Title: Proteome of postmortem human dorsolateral prefrontal cortex grey matter (Brodmann area 9) (1 to 284 of 2841)

Grey matter from Brodmann area 9 of the dorsolateral prefrontal cortex was dissected from frozen postmortem brains of men with chronic schizophrenia and of unaffected men matched for age, postmortem delay and tissue pH. The protein extracts were digested and analysed by label-free liquid chromatography-tandem mass spectrometry. This page pools both groups to describe what the tissue contains overall.

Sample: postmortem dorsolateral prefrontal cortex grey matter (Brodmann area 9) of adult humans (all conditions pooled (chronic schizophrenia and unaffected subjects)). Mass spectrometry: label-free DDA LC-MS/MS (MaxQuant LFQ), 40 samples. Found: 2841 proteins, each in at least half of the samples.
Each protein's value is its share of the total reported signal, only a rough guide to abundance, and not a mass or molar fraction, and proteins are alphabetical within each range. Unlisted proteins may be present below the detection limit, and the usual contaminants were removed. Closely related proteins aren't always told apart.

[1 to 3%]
gene,accession,protein
ACTG1,P63261,"Actin, cytoplasmic 2"
ALB,P02768,Albumin
BASP1,P80723,Brain acid soluble protein 1
DPYSL2,A0A1C7CYX9,Dihydropyrimidinase-related protein 2
ENO1,P06733,Alpha-enolase
GAPDH,P04406,Glyceraldehyde-3-phosphate dehydrogenase
GFAP,P14136,Glial fibrillary acidic protein
HBA1,P69905,Hemoglobin subunit alpha
HBB,P68871,Hemoglobin subunit beta
HSPA8,P11142,Heat shock cognate 71 kDa protein
SPTAN1,A0A0D9SGF6,"Spectrin alpha chain, non-erythrocytic 1"
SPTBN1,Q01082,"Spectrin beta chain, non-erythrocytic 1"
TUBA1B,P68363,Tubulin alpha-1B chain
TUBB4B,P68371,Tubulin beta-4B chain

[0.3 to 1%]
gene,accession,description
ACO2,Q99798,"Aconitate hydratase, mitochondrial"
ALDOA,P04075,Fructose-bisphosphate aldolase A
ALDOC,P09972,Fructose-bisphosphate aldolase C
ANK2,Q01484,Ankyrin-2
ATP5F1B,P06576,"ATP synthase F(1) complex subunit beta, mitochondrial"
CFL1,P23528,Cofilin-1
CKB,P12277,Creatine kinase B-type
CLTC,Q00610,Clathrin heavy chain 1
DDAH1,O94760,"N(G),N(G)-dimethylarginine dimethylaminohydrolase 1"
DPYSL3,Q14195,Dihydropyrimidinase-related protein 3
ENO2,P09104,Gamma-enolase
GAP43,P17677,Neuromodulin
GDI1,P31150,Rab GDP dissociation inhibitor alpha
GLUD1,P00367,"Glutamate dehydrogenase 1, mitochondrial"
GLUL,P15104,Glutamine synthetase
GOT1,P17174,"Aspartate aminotransferase, cytoplasmic"
GPI,P06744,Glucose-6-phosphate isomerase
HSP90AA1,P07900,Heat shock protein HSP 90-alpha
HSPA9,P38646,"Stress-70 protein, mitochondrial"
HSPD1,P10809,"60 kDa heat shock protein, mitochondrial"
LDHB,P07195,L-lactate dehydrogenase B chain
MAP1A,P78559,Microtubule-associated protein 1A
MAP1B,P46821,Microtubule-associated protein 1B
MAP2,P11137,Microtubule-associated protein 2
MAPT,P10636,Microtubule-associated protein tau
MBP,P02686,Myelin basic protein
MDH1,P40925,"Malate dehydrogenase, cytoplasmic"
MDH2,P40926,"Malate dehydrogenase, mitochondrial"
NEFL,P07196,Neurofilament light polypeptide
NEFM,P07197,Neurofilament medium polypeptide
PACSIN1,Q9BY11,Protein kinase C and casein kinase substrate in neurons protein 1
PARK7,Q99497,Parkinson disease protein 7
PEBP1,P30086,Phosphatidylethanolamine-binding protein 1
PGAM1,P18669,Phosphoglycerate mutase 1
PGK1,P00558,Phosphoglycerate kinase 1
PKM,P14618,Pyruvate kinase PKM
PPIA,P62937,Peptidyl-prolyl cis-trans isomerase A
SOD1,P00441,Superoxide dismutase [Cu-Zn]
STMN1,P16949,Stathmin
STXBP1,P61764,Syntaxin-binding protein 1
TPI1,P60174,Triosephosphate isomerase
TPPP,O94811,Tubulin polymerization-promoting protein
TUBB2A,Q13885,Tubulin beta-2A chain
TUBB4A,P04350,Tubulin beta-4A chain
UCHL1,P09936,Ubiquitin carboxyl-terminal hydrolase isozyme L1
VIM,P08670,Vimentin
YWHAB,P31946,14-3-3 protein beta/alpha
YWHAE,P62258,14-3-3 protein epsilon
YWHAG,P61981,14-3-3 protein gamma
YWHAZ,P63104,14-3-3 protein zeta/delta

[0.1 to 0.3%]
gene,accession,description
ACTB,P60709,"Actin, cytoplasmic 1"
ACTN1,P12814,Alpha-actinin-1
ACTN4,O43707,Alpha-actinin-4
ADD1,P35611,Alpha-adducin
ADD2,P35612,Beta-adducin
AHNAK,Q09666,Neuroblast differentiation-associated protein AHNAK
AKAP12,Q02952,A-kinase anchor protein 12
ALDH2,P05091,"Aldehyde dehydrogenase, mitochondrial"
ALDH6A1,Q02252,"Methylmalonate-semialdehyde/malonate-semialdehyde dehydrogenase [acylating], mitochondrial"
AMPH,P49418,Amphiphysin
ANXA5,P08758,Annexin A5
ANXA6,P08133,Annexin A6
AP2B1,P63010,AP-2 complex subunit beta
ARHGDIA,P52565,Rho GDP-dissociation inhibitor 1
ATP1A1,P05023,Sodium/potassium-transporting ATPase subunit alpha-1
ATP1A2,P50993,Sodium/potassium-transporting ATPase subunit alpha-2
ATP1A3,P13637,Sodium/potassium-transporting ATPase subunit alpha-3
ATP1B1,P05026,Sodium/potassium-transporting ATPase subunit beta-1
ATP5F1A,P25705,"ATP synthase F(1) complex subunit alpha, mitochondrial"
ATP6V1A,P38606,V-type proton ATPase catalytic subunit A
ATP6V1B2,P21281,"V-type proton ATPase subunit B, brain isoform"
BIN1,O00499,Myc box-dependent-interacting protein 1
CA2,P00918,Carbonic anhydrase 2
CALM3/CALM2/CALM1,P0DP25,Calmodulin-3
CALR,P27797,Calreticulin
CLTB,P09497,Clathrin light chain B
CNDP2,Q96KP4,Cytosolic non-specific dipeptidase
CNP,P09543,"2',3'-cyclic-nucleotide 3'-phosphodiesterase"
CNTN1,Q12860,Contactin-1
CRMP1,Q14194,Dihydropyrimidinase-related protein 1
CS,O75390,"Citrate synthase, mitochondrial"
CSRP1,P21291,Cysteine and glycine-rich protein 1
CTSD,P07339,Cathepsin D
DBI,P07108,Acyl-CoA-binding protein
DLD,P09622,"Dihydrolipoyl dehydrogenase, mitochondrial"
DNM1,Q05193,Dynamin-1
DSTN,P60981,Destrin
DYNC1H1,Q14204,Cytoplasmic dynein 1 heavy chain 1
ECHS1,P30084,"Enoyl-CoA hydratase, mitochondrial"
EEF1A2,Q05639,Elongation factor 1-alpha 2
EPB41L3,A0A0A0MRA8,Erythrocyte membrane protein band 4.1 like 3
EZR,P15311,Ezrin
GDA,Q9Y2T3,Guanine deaminase
GNAO1,P09471,Guanine nucleotide-binding protein G(o) subunit alpha
GNB1,P62873,Guanine nucleotide-binding protein G(I)/G(S)/G(T) subunit beta-1
GOT2,P00505,"Aspartate aminotransferase, mitochondrial"
GPM6A,P51674,Neuronal membrane glycoprotein M6-a
GSN,P06396,Gelsolin
H4C1,P62805,Histone H4
HINT2,Q9BX68,Adenosine 5'-monophosphoramidase HINT2
HP,P00738,Haptoglobin
HSP90AB1,P08238,Heat shock protein HSP 90-beta
HSP90B1,P14625,Endoplasmin
HSPA1B/HSPA1A,P0DMV9,Heat shock 70 kDa protein 1B
HSPA4,P34932,Heat shock 70 kDa protein 4
HSPA5,P11021,Endoplasmic reticulum chaperone BiP
HSPE1,P61604,"10 kDa heat shock protein, mitochondrial"
HSPH1,Q92598,Heat shock protein 105 kDa
IDH2,P48735,"Isocitrate dehydrogenase [NADP], mitochondrial"
INA,Q16352,Alpha-internexin
LDHA,P00338,L-lactate dehydrogenase A chain
MAP4,P27816,Microtubule-associated protein 4
MAP6,Q96JE9,Microtubule-associated protein 6
MARCKS,P29966,Myristoylated alanine-rich C-kinase substrate
MYH10,P35580,Myosin-10
MYH9,P35579,Myosin-9
NCAM1,P13591,Neural cell adhesion molecule 1
NPEPPS,P55786,Puromycin-sensitive aminopeptidase
NRCAM,Q92823,Neuronal cell adhesion molecule
NRGN,Q92686,Neurogranin
NSF,P46459,Vesicle-fusing ATPase
OXCT1,P55809,"Succinyl-CoA:3-ketoacid coenzyme A transferase 1, mitochondrial"
OXR1,Q8N573,Oxidation resistance protein 1
PALM,O75781,Paralemmin-1
PDIA3,P30101,Protein disulfide-isomerase A3
PLEC,Q15149,Plectin
PPP3CA,Q08209,Protein phosphatase 3 catalytic subunit alpha
PRDX1,Q06830,Peroxiredoxin-1
PRDX2,P32119,Peroxiredoxin-2
PRDX5,P30044,"Peroxiredoxin-5, mitochondrial"
PRDX6,P30041,Peroxiredoxin-6
PSAP,P07602,Prosaposin
PSMD11,O00231,26S proteasome non-ATPase regulatory subunit 11
PYGB,P11216,"Glycogen phosphorylase, brain form"
QDPR,P09417,Dihydropteridine reductase
RAB3A,P20336,Ras-related protein Rab-3A
RTN3,O95197,Reticulon-3
RTN4,Q9NQC3,Reticulon-4
SCRN1,Q12765,Secernin-1
SEPTIN11,Q9NVA2,Septin-11
SEPTIN3,Q9UH03,Neuronal-specific septin-3
SEPTIN5,Q99719,Septin-5
SEPTIN7,Q16181,Septin-7
SERPINA1,P01009,Alpha-1-antitrypsin
SH3GL2,Q99962,Endophilin-A1
SNAP91,O60641,Clathrin coat assembly protein AP180
SNCA,P37840,Alpha-synuclein
SNCB,Q16143,Beta-synuclein
SNCG,O76070,Gamma-synuclein
SOD2,P04179,"Superoxide dismutase [Mn], mitochondrial"
STIP1,P31948,Stress-induced-phosphoprotein 1
STX1B,P61266,Syntaxin-1B
SYN1,P17600,Synapsin-1
SYN2,Q92777,Synapsin-2
SYNE1,Q8NF91,Nesprin-1
SYT1,J3KQA0,Synaptotagmin
TAGLN3,Q9UI15,Transgelin-3
TF,P02787,Serotransferrin
TKT,P29401,Transketolase
TPM1,Q6ZN40,Tropomyosin 1
TPM4,P67936,Tropomyosin alpha-4 chain
TUBB3,Q13509,Tubulin beta-3 chain
TUBB8,Q3ZCM7,Tubulin beta-8 chain
TXN,P10599,Thioredoxin
UBA1,P22314,Ubiquitin-like modifier-activating enzyme 1
VCAN,P13611,Versican core protein
VDAC1,P21796,Non-selective voltage-gated ion channel VDAC1
VSNL1,P62760,Visinin-like protein 1
YWHAH,Q04917,14-3-3 protein eta
YWHAQ,P27348,14-3-3 protein theta

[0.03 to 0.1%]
gene name,accession,protein name
AARS1,P49588,"Alanine--tRNA ligase, cytoplasmic"
ABAT,P80404,"4-aminobutyrate aminotransferase, mitochondrial"
ACAT1,P24752,"Acetyl-CoA acetyltransferase, mitochondrial"
ACTA2/ACTG2,P62736,"Actin, aortic smooth muscle"
ACTR2,P61160,Actin-related protein 2
ADD3,Q9UEY8,Gamma-adducin
AHCYL1,O43865,S-adenosylhomocysteine hydrolase-like protein 1
AK1,P00568,Adenylate kinase isoenzyme 1
ALDH4A1,P30038,"Delta-1-pyrroline-5-carboxylate dehydrogenase, mitochondrial"
ALDH5A1,P51649,"Succinate-semialdehyde dehydrogenase, mitochondrial"
ALDH7A1,P49419,Alpha-aminoadipic semialdehyde dehydrogenase
ALDH9A1,P49189,4-trimethylaminobutyraldehyde dehydrogenase
ATP5IF1,Q9UII2,"ATPase inhibitor, mitochondrial"
ATP5PD,O75947,"ATP synthase peripheral stalk subunit d, mitochondrial"
ATP6V1E1/ATP6V1E2,P36543,V-type proton ATPase subunit E 1
CA1,P00915,Carbonic anhydrase 1
CAMK2A,Q9UQM7,Calcium/calmodulin-dependent protein kinase type II subunit alpha
CAND1,Q86VP6,Cullin-associated NEDD8-dissociated protein 1
CBR1,P16152,Carbonyl reductase [NADPH] 1
CCT2,P78371,T-complex protein 1 subunit beta
CCT8,P50990,T-complex protein 1 subunit theta
CDC37,Q16543,Hsp90 co-chaperone Cdc37
CKMT1A,P12532,"Creatine kinase U-type, mitochondrial"
CORO1A,P31146,Coronin-1A
COX4I1,P13073,"Cytochrome c oxidase subunit 4 isoform 1, mitochondrial"
CPLX1,O14810,Complexin-1
CPLX2,Q6PUV4,Complexin-2
CRYM,Q14894,Ketimine reductase mu-crystallin
CTTN,Q14247,Src substrate cortactin
CYCS,P99999,Cytochrome c
DCTN2,Q13561,Dynactin subunit 2
DNM1L,O00429,Dynamin-1-like protein
EEF2,P13639,Elongation factor 2
EPB41L1,Q9H4G0,Band 4.1-like protein 1
FH,P07954,"Fumarate hydratase, mitochondrial"
FHL1,Q13642,Four and a half LIM domains protein 1
FSCN1,Q16658,Fascin
GATD3,P0DPI2,"Glutamine amidotransferase-like class 1 domain-containing protein 3, mitochondrial"
GDI2,P50395,Rab GDP dissociation inhibitor beta
GLO1,Q04760,Lactoylglutathione lyase
GSTP1,P09211,Glutathione S-transferase P
H3-3A/H3C15/H3C1/…,P84243,Histone H3.3
HBD,P02042,Hemoglobin subunit delta
HK1,P19367,Hexokinase-1
HMGB1/HMGB1P1,P09429,High mobility group protein B1
HNRNPA2B1,P22626,Heterogeneous nuclear ribonucleoproteins A2/B1
HNRNPK,P61978,Heterogeneous nuclear ribonucleoprotein K
HPRT1,P00492,Hypoxanthine-guanine phosphoribosyltransferase
HSPA2,P54652,Heat shock-related 70 kDa protein 2
IDH3A,P50213,"Isocitrate dehydrogenase [NAD] subunit alpha, mitochondrial"
LASP1,Q14847,LIM and SH3 domain protein 1
MAPK1,P28482,Mitogen-activated protein kinase 1
MAPRE3,Q9UPY8,Microtubule-associated protein RP/EB family member 3
MSN,P26038,Moesin
MT1E,P04732,Metallothionein-1E
MYO5A,Q9Y4I1,Unconventional myosin-Va
NAPB,Q9H115,Beta-soluble NSF attachment protein
NCALD,P61601,Neurocalcin-delta
NDRG2,Q9UN36,Protein NDRG2
NME2,P22392,Nucleoside diphosphate kinase B
P4HB,P07237,Protein disulfide-isomerase
PCMT1,P22061,Protein-L-isoaspartate(D-aspartate) O-methyltransferase
PEA15,Q15121,Astrocytic phosphoprotein PEA-15
PFKM,P08237,"ATP-dependent 6-phosphofructokinase, muscle type"
PFN1,P07737,Profilin-1
PFN2,P35080,Profilin-2
PGD,P52209,"6-phosphogluconate dehydrogenase, decarboxylating"
PGM1,P36871,Phosphoglucomutase-1
PHYHIPL,Q96FC7,Phytanoyl-CoA hydroxylase-interacting protein-like
PLCB1,Q9NQ66,"1-phosphatidylinositol 4,5-bisphosphate phosphodiesterase beta-1"
PPP2R1A,P30153,Serine/threonine-protein phosphatase 2A 65 kDa regulatory subunit A alpha isoform
PPP3R1,P63098,Calcineurin subunit B type 1
PRDX3,P30048,"Thioredoxin-dependent peroxide reductase, mitochondrial"
PSAT1,Q9Y617,Phosphoserine aminotransferase
PTPRZ1,P23471,Receptor-type tyrosine-protein phosphatase zeta
RHOA,P61586,Transforming protein RhoA
RPS27A,P62979,Ubiquitin-ribosomal protein eS31 fusion protein
RTN1,Q16799,Reticulon-1
S100B,P04271,Protein S100-B
SEPTIN2,Q15019,Septin-2
SEPTIN9,Q9UHD8,Septin-9
SKP1,P63208,S-phase kinase-associated protein 1
SLC1A2,P43004,Excitatory amino acid transporter 2
SLC25A6,P12236,ADP/ATP translocase 3
STX1A,Q16623,Syntaxin-1A
SYP,P08247,Synaptophysin
TAGLN,Q01995,Transgelin
TALDO1,P37837,Transaldolase
TLN2,Q9Y4G6,Talin-2
TMOD2,Q9NZR1,Tropomodulin-2
TMSB4X,P62328,Thymosin beta-4
TPM2,Q5TCU3,Tropomyosin 2
TPM3,P06753,Tropomyosin alpha-3 chain
TPPP3,Q9BW30,Tubulin polymerization-promoting protein family member 3
TUBA1A,Q71U36,Tubulin alpha-1A chain
TUBA4A,P68366,Tubulin alpha-4A chain
UGP2,Q16851,UTP--glucose-1-phosphate uridylyltransferase
VAPA,Q9P0L0,Vesicle-associated membrane protein-associated protein A
VCP,P55072,Transitional endoplasmic reticulum ATPase
VDAC2,P45880,Non-selective voltage-gated ion channel VDAC2

Values are each protein's percentage share of the total measured intensity, not absolute amounts. Cytoskeletal proteins such as non-erythrocytic spectrins, cytoplasmic actin and tubulins rank highest, alongside glycolytic enzymes including GAPDH, the enolases, pyruvate kinase and aldolases. Neuronal markers (neurofilaments NEFM and NEFL, MAP2, tau, GAP43 and neuron-specific gamma-enolase) appear together with astrocytic GFAP and myelin basic protein, consistent with a grey-matter sample that contains glia and some myelinated fibres. Hemoglobin chains and albumin come from blood left in the postmortem tissue.